**Sulfate ABC transporter, periplasmic sulfate-binding protein (cysP) in Pseudomonas putida**

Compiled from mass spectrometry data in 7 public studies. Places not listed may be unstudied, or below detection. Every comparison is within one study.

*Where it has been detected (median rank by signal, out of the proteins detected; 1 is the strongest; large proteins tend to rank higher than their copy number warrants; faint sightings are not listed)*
* cultured cells: rank 980 of 1900 (7 studies, 790 to 1200)

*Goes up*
* cells of engineered Pseudomonas putida KT2440 strains | high sugar mixture vs glucose minimal medium, evolved strain LSM1 | 5.2× (n=4)

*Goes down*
* engineered Pseudomonas putida KT2440 strain 2162 cells | fleQ deletion vs parent strain | 2.6× (n=4)
* engineered Pseudomonas putida KT2440 strain 2162 cells | gacA deletion vs parent strain | 2.8× (n=4)
* engineered Pseudomonas putida KT2440 strain grown in M9 minimal medium | L-malate added to D-alanine vs D-alanine alone | 2× (n=3)
* Pseudomonas putida KT2440 strain HGL0496 cultured in M9 glucose medium | isoprenol vs no isoprenol | 2× (n=3)
* Pseudomonas putida KT2440 strain HGL0500 cultured in M9 glucose medium | isoprenol vs no isoprenol | 1.8× (n=3)
* Pseudomonas putida KT2440 strain HGL0638 cultured in M9 glucose medium | isoprenol vs no isoprenol | 4.6× (n=3)
* Pseudomonas putida KT2440 strain HGL0640 cultured in M9 glucose medium | isoprenol vs no isoprenol | 5.5× (n=3)
* Pseudomonas putida KT2440 engineered strain 2595 | 48 h vs 8 h in deepwell plates | quantified only in deepwell 8 h (n=3)